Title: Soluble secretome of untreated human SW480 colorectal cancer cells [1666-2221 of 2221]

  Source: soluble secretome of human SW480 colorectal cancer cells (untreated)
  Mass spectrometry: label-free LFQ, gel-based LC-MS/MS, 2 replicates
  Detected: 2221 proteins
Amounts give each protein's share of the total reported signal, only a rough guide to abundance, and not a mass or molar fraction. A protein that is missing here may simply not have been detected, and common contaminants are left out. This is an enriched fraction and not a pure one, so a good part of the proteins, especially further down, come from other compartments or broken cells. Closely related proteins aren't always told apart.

  RMDN1: 17 ppm
  HGS: 17 ppm
  TOR3A: 17 ppm
  GFUS: 17 ppm, found in 1 of 2
  TNFRSF6B: 17 ppm
  ATP6V1C1: 17 ppm, found in 1 of 2
  AGO1/AGO4: 17 ppm
  CUL2: 17 ppm
  GUK1: 16 ppm
  C1GALT1C1: 16 ppm
  ELP1: 16 ppm
  CPSF3: 16 ppm
  BANF1: 16 ppm, found in 1 of 2
  GZMB/GZMH: 16 ppm
  PREPL: 16 ppm
  VPS26B: 16 ppm
  SCPEP1: 16 ppm, found in 1 of 2
  DKK3: 16 ppm
  RPL31: 16 ppm, found in 1 of 2
  METTL9: 16 ppm
  PRIM1: 16 ppm
  PPP4R2: 16 ppm
  PTTG1IP: 16 ppm
  PLAA: 16 ppm
  DHRS11: 16 ppm
  GAPVD1: 16 ppm
  NCSTN: 16 ppm, found in 1 of 2
  TTC9C: 16 ppm, found in 1 of 2
  KAZALD1: 16 ppm
  ATP6V1H: 16 ppm
  GCNT1: 16 ppm
  EIF2B2: 15 ppm
  TRMT112: 15 ppm
  UBE3A: 15 ppm
  CRLF3: 15 ppm, found in 1 of 2
  RRM2: 15 ppm
  DHX36: 15 ppm
  CTNNBL1: 15 ppm
  FAM98A: 15 ppm
  PPM1A: 15 ppm
  RHOB: 15 ppm
  RABEPK: 15 ppm
  FARSA: 15 ppm, found in 1 of 2
  CDC5L: 15 ppm
  ARF6: 15 ppm, found in 1 of 2
  XPO5: 15 ppm
  SERPING1: 15 ppm
  CSTF3: 15 ppm
  ILKAP: 15 ppm
  BCL2L15: 15 ppm
  STK26: 15 ppm
  BYSL: 14 ppm
  SERPINB8: 14 ppm
  SEC13: 14 ppm, found in 1 of 2
  LANCL1: 14 ppm, found in 1 of 2
  RPL36: 14 ppm, found in 1 of 2
  POLR2A: 14 ppm
  SRXN1: 14 ppm
  PLD3: 14 ppm, found in 1 of 2
  AGO2: 14 ppm
  HIP1: 14 ppm
  ETHE1: 14 ppm
  HSPA14: 14 ppm
  SNX1: 14 ppm
  DDX46: 14 ppm
  UBA6: 14 ppm
  CDK2/CDK3/CDK15: 14 ppm
  IARS2: 14 ppm
  CWF19L1: 14 ppm
  NUP37: 14 ppm, found in 1 of 2
  CIAO1: 14 ppm, found in 1 of 2
  NUDT4: 14 ppm
  SERINC5: 14 ppm, found in 1 of 2
  YBX3: 14 ppm
  RPL34: 14 ppm, found in 1 of 2
  POLR2D: 14 ppm
  CTBS: 14 ppm
  PRPF40A: 14 ppm
  EXOSC2: 14 ppm, found in 1 of 2
  BUD31: 14 ppm
  MGAT4B: 14 ppm
  ULBP3/ULBP1: 14 ppm
  WBP2: 14 ppm
  SEC14L2: 14 ppm
  CELF1/CELF2: 13 ppm
  CORO1A: 13 ppm, found in 1 of 2
  LZTFL1: 13 ppm, found in 1 of 2
  LSM1: 13 ppm
  PDE6D: 13 ppm
  PSMB10: 13 ppm, found in 1 of 2
  BRCC3: 13 ppm
  TRNT1: 13 ppm
  CHCHD2/CHCHD2P9: 13 ppm
  CRABP1: 13 ppm, found in 1 of 2
  ENTPD6: 13 ppm, found in 1 of 2
  GCN1: 13 ppm
  OGFR: 13 ppm
  PTPRG: 13 ppm
  RAB5B: 13 ppm
  PCDHGC3: 13 ppm
  MVD: 13 ppm, found in 1 of 2
  LIG3: 13 ppm, found in 1 of 2
  GCHFR: 13 ppm
  AP1M2: 13 ppm, found in 1 of 2
  POLD1: 13 ppm
  GTF2F1: 13 ppm, found in 1 of 2
  HADH: 13 ppm, found in 1 of 2
  SF3B5: 13 ppm, found in 1 of 2
  NOP10: 13 ppm, found in 1 of 2
  RABGAP1/RABGAP1L: 13 ppm
  STAM: 13 ppm, found in 1 of 2
  ABCF1: 13 ppm
  AAMDC: 13 ppm
  KDM1A: 13 ppm, found in 1 of 2
  PDLIM5: 13 ppm
  IGBP1: 13 ppm
  CTHRC1: 13 ppm, found in 1 of 2
  MAP2K1: 13 ppm, found in 1 of 2
  SIAE: 13 ppm
  ZNF706: 13 ppm
  BAG6: 13 ppm
  SORBS1: 13 ppm
  ACADVL: 13 ppm
  STAU1: 12 ppm, found in 1 of 2
  PDXP: 12 ppm
  UBAP2L: 12 ppm
  GTF2A2: 12 ppm
  ZFR: 12 ppm
  PAEP: 12 ppm, found in 1 of 2
  SYMPK: 12 ppm
  ARSA: 12 ppm
  SRP72: 12 ppm
  CSNK1A1/CSNK1A1L: 12 ppm
  B3GALT6: 12 ppm
  PAPOLA/PAPOLB: 12 ppm
  CILP2: 12 ppm, found in 1 of 2
  IPO4: 12 ppm, found in 1 of 2
  GSTZ1: 12 ppm
  LGALSL: 12 ppm, found in 1 of 2
  TIPRL: 12 ppm, found in 1 of 2
  FLYWCH2/FLYWCH1: 12 ppm
  FGFR4: 12 ppm, found in 1 of 2
  HPCAL1/HPCA/NCALD: 12 ppm
  HNRNPLL: 12 ppm
  OGFOD1: 12 ppm
  RELT: 12 ppm, found in 1 of 2
  MPZL2: 12 ppm
  KYAT1: 12 ppm, found in 1 of 2
  NLE1: 11 ppm, found in 1 of 2
  NOP56: 11 ppm
  DNMT1: 11 ppm
  DPYSL3: 11 ppm, found in 1 of 2
  SEC24A: 11 ppm
  HTATSF1: 11 ppm
  RPP40: 11 ppm
  TSKU: 11 ppm, found in 1 of 2
  TRMT1: 11 ppm
  SCFD1: 11 ppm
  RPL36AL/RPL36A: 11 ppm, found in 1 of 2
  SQSTM1: 11 ppm, found in 1 of 2
  PLSCR3: 11 ppm, found in 1 of 2
  NPTXR: 11 ppm, found in 1 of 2
  ISG20: 11 ppm, found in 1 of 2
  RP2: 11 ppm
  NIT1: 11 ppm, found in 1 of 2
  DOCK9: 11 ppm
  STXBP3: 11 ppm
  GATD1: 11 ppm
  CLNS1A: 11 ppm, found in 1 of 2
  PYCR3: 11 ppm, found in 1 of 2
  GCSH: 11 ppm
  PPWD1: 11 ppm
  IDUA: 11 ppm
  RAB13/RAB3C: 11 ppm
  RAD21/RAD21L1: 11 ppm
  AACS: 11 ppm
  FAM98B: 11 ppm
  CADM1: 11 ppm, found in 1 of 2
  GLTP: 11 ppm
  PRPSAP2: 11 ppm, found in 1 of 2
  SCO1: 11 ppm, found in 1 of 2
  NICOL1: 10 ppm, found in 1 of 2
  HS1BP3: 10 ppm
  PRP4K: 10 ppm
  DERA: 10 ppm, found in 1 of 2
  CHAC2: 10 ppm
  MAPK13: 10 ppm, found in 1 of 2
  DHX16: 10 ppm
  NHLRC2: 10 ppm
  METTL5: 10 ppm, found in 1 of 2
  IGF2BP1: 10 ppm
  BCAS2: 10 ppm, found in 1 of 2
  AP3B1: 10 ppm, found in 1 of 2
  DUSP23: 10 ppm, found in 1 of 2
  INTS14: 10 ppm
  SCLY: 10 ppm, found in 1 of 2
  SEPTIN8: 9.9 ppm, found in 1 of 2
  ADD1/ADD2: 9.9 ppm
  NCOA5: 9.8 ppm, found in 1 of 2
  USP15: 9.7 ppm
  OCLN: 9.7 ppm
  MESD: 9.7 ppm, found in 1 of 2
  NELFB: 9.7 ppm
  FBXO22: 9.7 ppm
  FIS1: 9.7 ppm, found in 1 of 2
  LRRC20: 9.6 ppm, found in 1 of 2
  PPP1R14B/LIMK2: 9.6 ppm, found in 1 of 2
  U2SURP: 9.6 ppm
  CR2: 9.6 ppm
  B4GALT4: 9.6 ppm, found in 1 of 2
  NUDT3: 9.6 ppm, found in 1 of 2
  S100A3: 9.5 ppm
  TNKS1BP1: 9.5 ppm
  ABI1: 9.5 ppm
  TARDBP: 9.5 ppm, found in 1 of 2
  DHPS: 9.5 ppm, found in 1 of 2
  PTGR1: 9.4 ppm, found in 1 of 2
  HEXIM1: 9.4 ppm
  EXT1/EXTL1: 9.4 ppm
  CCAR1: 9.4 ppm
  PSIP1: 9.3 ppm, found in 1 of 2
  SKIC3: 9.2 ppm, found in 1 of 2
  UAP1: 9.2 ppm, found in 1 of 2
  KIFBP: 9.2 ppm
  RPL6: 9.2 ppm, found in 1 of 2
  UNC119B/UNC119: 9.2 ppm
  ARHGEF7/ARHGEF6: 9.2 ppm
  UBXN1: 9.2 ppm, found in 1 of 2
  RTN4R: 9.1 ppm, found in 1 of 2
  EXTL2: 9 ppm, found in 1 of 2
  MSH6: 9 ppm
  SART1: 9 ppm
  AP1S1: 8.9 ppm, found in 1 of 2
  GYS1/GYS2: 8.9 ppm, found in 1 of 2
  TIGAR: 8.9 ppm, found in 1 of 2
  CALD1: 8.9 ppm
  GYG1: 8.9 ppm, found in 1 of 2
  GABARAPL2: 8.8 ppm, found in 1 of 2
  GALK2: 8.8 ppm, found in 1 of 2
  LRP6: 8.7 ppm
  ITGB5: 8.7 ppm
  CUL4A: 8.7 ppm
  JAG1: 8.7 ppm
  CCS: 8.7 ppm, found in 1 of 2
  DLG3: 8.6 ppm, found in 1 of 2
  SNRNP40: 8.6 ppm, found in 1 of 2
  PCSK6: 8.6 ppm, found in 1 of 2
  PTER: 8.6 ppm, found in 1 of 2
  DLST: 8.5 ppm
  FN3K: 8.5 ppm, found in 1 of 2
  NELFA: 8.5 ppm
  TCOF1: 8.5 ppm, found in 1 of 2
  MYBBP1A: 8.5 ppm
  GNA11: 8.4 ppm, found in 1 of 2
  NUDT9: 8.4 ppm, found in 1 of 2
  PABPN1/BCL2L2/PABPN1L: 8.4 ppm, found in 1 of 2
  EPHB3/EPHA6: 8.3 ppm, found in 1 of 2
  MORF4L1: 8.3 ppm, found in 1 of 2
  SRGAP2/SRGAP2C: 8.1 ppm, found in 1 of 2
  RAP1GDS1: 8.1 ppm
  AIDA: 8.1 ppm
  NRAS: 8.1 ppm, found in 1 of 2
  SEC14L4: 8.1 ppm
  CMC1: 8 ppm, found in 1 of 2
  ACOT13: 8 ppm, found in 1 of 2
  NEBL: 7.9 ppm, found in 1 of 2
  PGGT1B: 7.9 ppm, found in 1 of 2
  CXADR: 7.9 ppm, found in 1 of 2
  SEH1L: 7.9 ppm, found in 1 of 2
  TBCD: 7.9 ppm, found in 1 of 2
  APPL1: 7.8 ppm, found in 1 of 2
  TK1: 7.8 ppm
  NTMT1: 7.8 ppm
  SUCLG2: 7.8 ppm, found in 1 of 2
  SEPTIN6: 7.7 ppm, found in 1 of 2
  ATP6V1D: 7.7 ppm, found in 1 of 2
  POR: 7.7 ppm
  PALD1: 7.7 ppm, found in 1 of 2
  BMP6: 7.7 ppm
  DIAPH2: 7.6 ppm, found in 1 of 2
  CLPB: 7.6 ppm
  PGRMC1: 7.6 ppm, found in 1 of 2
  SKIC8: 7.6 ppm, found in 1 of 2
  CSTF2: 7.6 ppm, found in 1 of 2
  LRPPRC: 7.6 ppm, found in 1 of 2
  CNOT1: 7.6 ppm, found in 1 of 2
  LIMS1/LIMS3/LIMS4/…: 7.6 ppm, found in 1 of 2
  MCMBP: 7.6 ppm, found in 1 of 2
  CCN2: 7.5 ppm, found in 1 of 2
  CCDC124: 7.5 ppm, found in 1 of 2
  WASHC5: 7.4 ppm
  LRP8: 7.4 ppm
  EPS8L3: 7.4 ppm, found in 1 of 2
  LAMTOR1: 7.4 ppm, found in 1 of 2
  WFS1: 7.3 ppm, found in 1 of 2
  THOC2: 7.3 ppm, found in 1 of 2
  GLRX5: 7.3 ppm
  ATXN2L: 7.3 ppm, found in 1 of 2
  DCAF7: 7.3 ppm, found in 1 of 2
  CUL5: 7.3 ppm, found in 1 of 2
  VAMP8: 7.3 ppm, found in 1 of 2
  JPT2: 7.2 ppm, found in 1 of 2
  IPO11: 7.2 ppm, found in 1 of 2
  SLC4A1AP: 7.2 ppm, found in 1 of 2
  PEA15: 7.2 ppm, found in 1 of 2
  PDLIM1: 7.2 ppm, found in 1 of 2
  GINS2: 7.2 ppm, found in 1 of 2
  VPS33A: 7.1 ppm
  CTBP2: 7.1 ppm, found in 1 of 2
  IDH2: 7.1 ppm, found in 1 of 2
  SETD3: 7.1 ppm
  CASK: 7 ppm
  NAXD: 7 ppm, found in 1 of 2
  MEGF8: 7 ppm
  VWA1: 7 ppm, found in 1 of 2
  SPIN1/SPIN3: 7 ppm
  RBM26: 6.9 ppm
  PNN: 6.9 ppm, found in 1 of 2
  GXYLT1: 6.9 ppm, found in 1 of 2
  PRKAR1A: 6.9 ppm, found in 1 of 2
  ROCK1: 6.8 ppm, found in 1 of 2
  DYNC1LI1: 6.7 ppm, found in 1 of 2
  SF3A2: 6.7 ppm, found in 1 of 2
  GCA: 6.7 ppm, found in 1 of 2
  OSGEP: 6.7 ppm, found in 1 of 2
  RTF2: 6.6 ppm, found in 1 of 2
  AK6: 6.6 ppm, found in 1 of 2
  EML3: 6.6 ppm
  COX6B1: 6.6 ppm, found in 1 of 2
  ADGRE5: 6.6 ppm, found in 1 of 2
  INHBE: 6.6 ppm, found in 1 of 2
  IRF3: 6.6 ppm, found in 1 of 2
  PAXX: 6.6 ppm, found in 1 of 2
  SEC31A: 6.5 ppm, found in 1 of 2
  WDR48: 6.5 ppm, found in 1 of 2
  SPRING1: 6.5 ppm, found in 1 of 2
  THOC3: 6.4 ppm, found in 1 of 2
  DNAJC10: 6.4 ppm
  XRCC1: 6.4 ppm, found in 1 of 2
  FGFRL1: 6.3 ppm, found in 1 of 2
  PTPN2: 6.3 ppm, found in 1 of 2
  LARP1/LARP1B: 6.3 ppm, found in 1 of 2
  FN3KRP: 6.3 ppm, found in 1 of 2
  RANBP6: 6.2 ppm, found in 1 of 2
  PAAF1: 6.2 ppm, found in 1 of 2
  FTO: 6.2 ppm, found in 1 of 2
  SSU72: 6.2 ppm, found in 1 of 2
  BMP1/TLL2/TLL1: 6.2 ppm
  DOCK11: 6.2 ppm
  SRP19: 6.2 ppm, found in 1 of 2
  POP1: 6.1 ppm, found in 1 of 2
  TGFBR1: 6.1 ppm, found in 1 of 2
  LAD1: 6.1 ppm, found in 1 of 2
  WNK1/WNK4: 6.1 ppm
  FAM3A: 6.1 ppm, found in 1 of 2
  CLIP2: 6.1 ppm
  PODXL: 6.1 ppm, found in 1 of 2
  NOP58: 6 ppm, found in 1 of 2
  WDR43: 6 ppm, found in 1 of 2
  SLK: 6 ppm, found in 1 of 2
  WASHC4: 6 ppm, found in 1 of 2
  RBM4/RBM4B: 6 ppm, found in 1 of 2
  COPS7A: 6 ppm, found in 1 of 2
  NEK9: 6 ppm
  OLFML2A: 5.9 ppm, found in 1 of 2
  ADAM22: 5.9 ppm, found in 1 of 2
  TGOLN2: 5.9 ppm
  MRRF: 5.9 ppm, found in 1 of 2
  YLPM1: 5.8 ppm
  WDR55: 5.8 ppm, found in 1 of 2
  RBM39: 5.8 ppm, found in 1 of 2
  DYNC1LI2: 5.8 ppm, found in 1 of 2
  GLCE: 5.8 ppm, found in 1 of 2
  RNMT: 5.8 ppm, found in 1 of 2
  CNOT9: 5.7 ppm, found in 1 of 2
  COG4: 5.7 ppm
  ECHS1: 5.7 ppm, found in 1 of 2
  ALDH3A1: 5.7 ppm, found in 1 of 2
  TUBB6: 5.7 ppm, found in 1 of 2
  MCCC2: 5.6 ppm, found in 1 of 2
  AFAP1L2: 5.6 ppm, found in 1 of 2
  CIB1: 5.5 ppm, found in 1 of 2
  QTRT1: 5.5 ppm, found in 1 of 2
  RNASE1: 5.5 ppm, found in 1 of 2
  PTPN1: 5.4 ppm, found in 1 of 2
  CRAT: 5.4 ppm
  CDKN2AIP: 5.4 ppm, found in 1 of 2
  NSMF: 5.4 ppm, found in 1 of 2
  AP3M1: 5.4 ppm, found in 1 of 2
  SRPK1: 5.4 ppm, found in 1 of 2
  BID: 5.4 ppm
  ST3GAL1: 5.4 ppm, found in 1 of 2
  GIT1/GIT2: 5.4 ppm, found in 1 of 2
  POLD2: 5.4 ppm, found in 1 of 2
  HDHD2: 5.4 ppm, found in 1 of 2
  NMD3: 5.3 ppm, found in 1 of 2
  NSF: 5.3 ppm, found in 1 of 2
  PPM1B: 5.3 ppm, found in 1 of 2
  ACOT9: 5.2 ppm, found in 1 of 2
  MYCBP: 5.2 ppm, found in 1 of 2
  KLC1: 5.2 ppm, found in 1 of 2
  ADRM1: 5.1 ppm, found in 1 of 2
  CWC22: 5.1 ppm
  GET3: 5.1 ppm, found in 1 of 2
  RBMXL1: 5.1 ppm, found in 1 of 2
  ITCH: 5.1 ppm, found in 1 of 2
  EIF4G2: 5.1 ppm, found in 1 of 2
  SLIRP: 5 ppm, found in 1 of 2
  NUP93: 5 ppm, found in 1 of 2
  MATN2: 5 ppm, found in 1 of 2
  NIPSNAP3A: 5 ppm, found in 1 of 2
  TOM1L1: 5 ppm, found in 1 of 2
  HNRNPH2: 4.9 ppm, found in 1 of 2
  POLA1: 4.9 ppm
  MAN2B2: 4.9 ppm, found in 1 of 2
  ICOSLG: 4.9 ppm, found in 1 of 2
  CCDC80: 4.9 ppm, found in 1 of 2
  FERMT2: 4.9 ppm, found in 1 of 2
  PPP2R5D: 4.8 ppm, found in 1 of 2
  POLDIP2: 4.8 ppm, found in 1 of 2
  CRYL1: 4.8 ppm, found in 1 of 2
  HIKESHI: 4.7 ppm, found in 1 of 2
  SMCHD1: 4.7 ppm, found in 1 of 2
  CTPS2: 4.7 ppm, found in 1 of 2
  ITM2B: 4.7 ppm, found in 1 of 2
  COASY: 4.7 ppm, found in 1 of 2
  MRE11: 4.7 ppm, found in 1 of 2
  MSRA: 4.7 ppm, found in 1 of 2
  NDUFV2: 4.7 ppm, found in 1 of 2
  SEPTIN10: 4.7 ppm, found in 1 of 2
  MPI: 4.6 ppm, found in 1 of 2
  DPCD: 4.6 ppm, found in 1 of 2
  HDGFL2/HDGFL3: 4.6 ppm, found in 1 of 2
  MIF4GD: 4.5 ppm, found in 1 of 2
  MPRIP: 4.5 ppm, found in 1 of 2
  NADSYN1: 4.5 ppm, found in 1 of 2
  TTC1: 4.5 ppm, found in 1 of 2
  EXOSC6: 4.5 ppm, found in 1 of 2
  AP3D1: 4.5 ppm, found in 1 of 2
  CPSF2: 4.5 ppm, found in 1 of 2
  GGPS1: 4.4 ppm, found in 1 of 2
  UCK2/UCK1: 4.4 ppm, found in 1 of 2
  ZFPL1: 4.3 ppm, found in 1 of 2
  PTPN6: 4.3 ppm, found in 1 of 2
  POMP: 4.3 ppm, found in 1 of 2
  CST4/CST2: 4.2 ppm, found in 1 of 2
  MOV10: 4.2 ppm, found in 1 of 2
  C12orf57: 4.2 ppm, found in 1 of 2
  WDR89: 4.1 ppm, found in 1 of 2
  AFDN: 4.1 ppm, found in 1 of 2
  PAWR: 4.1 ppm, found in 1 of 2
  COPG2: 4.1 ppm, found in 1 of 2
  GOLGA4: 4.1 ppm, found in 1 of 2
  HS6ST1/HS6ST3: 4 ppm, found in 1 of 2
  TCN2: 4 ppm, found in 1 of 2
  RRAGC/RRAGD: 4 ppm, found in 1 of 2
  POLR1A: 4 ppm, found in 1 of 2
  EPS15L1: 4 ppm, found in 1 of 2
  BAIAP2L1: 3.9 ppm
  VPS18: 3.9 ppm
  TIMM9: 3.9 ppm, found in 1 of 2
  IL6R: 3.8 ppm, found in 1 of 2
  NCAPG: 3.8 ppm, found in 1 of 2
  RIF1: 3.7 ppm
  FIBP: 3.7 ppm, found in 1 of 2
  IRGQ: 3.7 ppm, found in 1 of 2
  FYCO1: 3.7 ppm, found in 1 of 2
  ACAA1: 3.7 ppm, found in 1 of 2
  CCNK: 3.6 ppm, found in 1 of 2
  TRAPPC4: 3.6 ppm, found in 1 of 2
  KIF4A/KIF4B: 3.6 ppm, found in 1 of 2
  UFL1: 3.5 ppm, found in 1 of 2
  WTAP: 3.5 ppm, found in 1 of 2
  AAR2: 3.5 ppm, found in 1 of 2
  SUMO3: 3.5 ppm, found in 1 of 2
  ROBO1: 3.5 ppm, found in 1 of 2
  CHERP: 3.4 ppm, found in 1 of 2
  ILK: 3.4 ppm, found in 1 of 2
  LANCL2: 3.4 ppm, found in 1 of 2
  CHCHD4: 3.4 ppm, found in 1 of 2
  CDK5RAP3: 3.4 ppm, found in 1 of 2
  RGS10: 3.4 ppm, found in 1 of 2
  VPS11: 3.3 ppm, found in 1 of 2
  EFL1: 3.3 ppm, found in 1 of 2
  BABAM2: 3.3 ppm, found in 1 of 2
  RB1: 3.3 ppm, found in 1 of 2
  NISCH: 3.2 ppm, found in 1 of 2
  SUCLA2: 3.2 ppm, found in 1 of 2
  COG7: 3.1 ppm, found in 1 of 2
  EXOC4: 3.1 ppm
  PDS5B: 3 ppm, found in 1 of 2
  UTP18: 3 ppm, found in 1 of 2
  MMAB: 3 ppm, found in 1 of 2
  THOC5: 2.9 ppm, found in 1 of 2
  IWS1: 2.9 ppm, found in 1 of 2
  ZW10: 2.9 ppm, found in 1 of 2
  COMMD1: 2.9 ppm, found in 1 of 2
  JAG2: 2.9 ppm, found in 1 of 2
  PGAM5: 2.9 ppm, found in 1 of 2
  ACSL1: 2.9 ppm, found in 1 of 2
  NUDCD3: 2.8 ppm, found in 1 of 2
  CLIC3: 2.8 ppm, found in 1 of 2
  EXOC2: 2.8 ppm, found in 1 of 2
  XPO4: 2.8 ppm, found in 1 of 2
  PMPCA: 2.8 ppm, found in 1 of 2
  TSR1: 2.7 ppm, found in 1 of 2
  RCOR1/RCOR3: 2.7 ppm, found in 1 of 2
  FRG1: 2.7 ppm, found in 1 of 2
  C2orf49: 2.6 ppm, found in 1 of 2
  DPY30: 2.6 ppm, found in 1 of 2
  MED18: 2.6 ppm, found in 1 of 2
  DNAAF5: 2.6 ppm, found in 1 of 2
  ARID1A: 2.5 ppm, found in 1 of 2
  CDC42BPB: 2.5 ppm, found in 1 of 2
  DNAJC13: 2.5 ppm, found in 1 of 2
  GCC2: 2.5 ppm, found in 1 of 2
  CDK11B/CDK11A: 2.4 ppm, found in 1 of 2
  MAD1L1: 2.4 ppm, found in 1 of 2
  UPF2: 2.3 ppm, found in 1 of 2
  IDS: 2.3 ppm, found in 1 of 2
  PAPLN: 2.3 ppm, found in 1 of 2
  WDR3: 2.3 ppm, found in 1 of 2
  COL9A3: 2.2 ppm, found in 1 of 2
  FUT11: 2.2 ppm, found in 1 of 2
  SEC24B: 2.1 ppm, found in 1 of 2
  NUDT16L1: 2.1 ppm, found in 1 of 2
  DDX24: 2 ppm, found in 1 of 2
  EVA1C: 2 ppm, found in 1 of 2
  NFU1: 1.9 ppm, found in 1 of 2
  DIDO1: 1.9 ppm, found in 1 of 2
  GALNT3: 1.9 ppm, found in 1 of 2
  KDM3B: 1.8 ppm, found in 1 of 2
  PGM2L1: 1.8 ppm, found in 1 of 2
  MEGF6: 1.7 ppm, found in 1 of 2
  LARGE2: 1.6 ppm, found in 1 of 2
  POLR1B: 1.6 ppm, found in 1 of 2
  UBR2: 1.6 ppm, found in 1 of 2
  ASDURF: 1.6 ppm, found in 1 of 2
  LUC7L: 1.6 ppm, found in 1 of 2
  MRPL49: 1.5 ppm, found in 1 of 2
  TERF2: 1.5 ppm, found in 1 of 2
  POLR2I: 1.4 ppm, found in 1 of 2
  ATM: 1.4 ppm, found in 1 of 2
  WASHC3: 1.4 ppm, found in 1 of 2
  IGF2BP2: 1.3 ppm, found in 1 of 2
  UTP4: 1.3 ppm, found in 1 of 2
  CHGB: 1.3 ppm, found in 1 of 2
  CHAF1B: 1.2 ppm, found in 1 of 2
  BTAF1: 1.2 ppm, found in 1 of 2
  LPL: 1.1 ppm, found in 1 of 2
  BMI1: 1 ppm, found in 1 of 2
  SBNO1: 0.94 ppm, found in 1 of 2
  CPZ: 0.72 ppm, found in 1 of 2
  TNFRSF19: 0.69 ppm, found in 1 of 2
  MIPEP: 0.67 ppm, found in 1 of 2
  OSBP2: 0.34 ppm, found in 1 of 2